## ALY1 – THO complex subunit 4A, Arabidopsis thaliana

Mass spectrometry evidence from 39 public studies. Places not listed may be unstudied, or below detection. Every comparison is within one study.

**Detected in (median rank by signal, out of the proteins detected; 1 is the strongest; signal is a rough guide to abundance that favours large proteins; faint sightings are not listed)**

  cultured cells: rank 910 of 3500 (3 studies, 720 to 1800)
  whole plant: rank 1200 of 5600 (4 studies, 720 to 2700)
  mature pollen: rank 1200 of 3700 (1 study)
  cell suspension culture: rank 1500 of 4800 (1 study)
  embryo: rank 1000 of 1900 (1 study)
  seed: rank 2600 of 7800 (1 study)
  leaf: rank 1700 of 3100 (2 studies, 1500 to 1800)
  seedling: rank 2200 of 5000 (11 studies, middle half 1300 to 2500)
  dry seed: rank 1700 of 2800 (1 study)
  root: rank 2600 of 6600 (5 studies, 1800 to 3100)
  rosette: rank 2400 of 4600 (2 studies, 2000 to 2700)
  shoot: rank 3000 of 5200 (4 studies, 2000 to 4200)

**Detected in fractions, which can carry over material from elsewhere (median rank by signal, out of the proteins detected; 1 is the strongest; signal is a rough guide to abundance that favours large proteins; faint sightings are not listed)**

  leaf, cell wall: rank 350 of 2300 (1 study)
  chloroplasts: rank 920 of 3700 (1 study)
  seed, monosomes: rank 1800 of 6300 (1 study)

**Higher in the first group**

  combined high light and chilling stress (72 h) vs control conditions, in Col-0, in rosette leaves of Arabidopsis thaliana Col-0 plants: 2.4× (n=3)
  cold (5 °C, 7 days) at low light vs 20 °C at standard light, both with dexamethasone, in leaves of hydroponically grown Arabidopsis thaliana Col-0 wild-type plants: 5.8×
  cold (5 °C, 7 days) in the dark vs 20 °C at standard light, both with dexamethasone, in leaves of hydroponically grown Arabidopsis thaliana Col-0 wild-type plants: 2.5×
  Cvi-0 vs Col-0, imbibed seeds, polysomal fraction, in seeds of Arabidopsis thaliana accession Cvi-0 vs seeds of Arabidopsis thaliana accession Col-0: 2.3× (n=3)

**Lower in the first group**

  cold (5 °C, 7 days) at low light vs 20 °C at standard light, both with dexamethasone, in leaves of hydroponically grown Arabidopsis thaliana plants carrying dexamethasone-inducible HvCKX2 (DEX:CKX): 2.4×
  carbon starvation vs control with carbon, in Arabidopsis thaliana Col-0 plants: 2.3× (n=4)

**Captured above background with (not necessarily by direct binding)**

  U1 snRNA pull-down vs lacZ control oligonucleotide, in formaldehyde-crosslinked seedlings of Arabidopsis thaliana, snRNA pull-downs with biotinylated antisense oligonucleotides: quantified only in U1 snRNA (n=3)
  ACINUS-TurboID vs TurboID-YFP control, in streptavidin pull-downs from 10-day-old Arabidopsis thaliana seedlings: quantified only in ACINUS-TurboID (n=3)
  ACINUSΔRSB-TurboID vs TurboID-YFP control, in streptavidin pull-downs from 10-day-old Arabidopsis thaliana seedlings: quantified only in ACINUS ΔRSB-TurboID (n=3)
  PININ-TurboID vs TurboID-YFP control, in streptavidin pull-downs from 10-day-old Arabidopsis thaliana seedlings: 4.1× (n=3)
  SR45-TurboID vs TurboID-YFP control, in streptavidin pull-downs from 10-day-old Arabidopsis thaliana seedlings: 6.2× (n=3)
  RSB-TurboID pull-down vs YFP-TurboID control, in streptavidin pull-downs from biotin-treated Arabidopsis thaliana seedlings expressing TurboID fusions: 6.6× (n=3)